dcd – dCTP deaminase, Proteus mirabilis [B4ESY9]

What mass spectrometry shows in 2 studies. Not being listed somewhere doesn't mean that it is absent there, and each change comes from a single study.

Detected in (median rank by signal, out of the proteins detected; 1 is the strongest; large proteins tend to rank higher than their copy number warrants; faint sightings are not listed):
- biofilm (Proteus mirabilis with Escherichia coli with Enterococcus faecalis) | #640 of 5700 (1 study)
- biofilm (Proteus mirabilis with Escherichia coli) | #640 of 5300 (1 study)
- biofilm (Proteus mirabilis with Enterococcus faecalis) | #710 of 5000 (1 study)
- cultured cells | #980 of 1700 (1 study)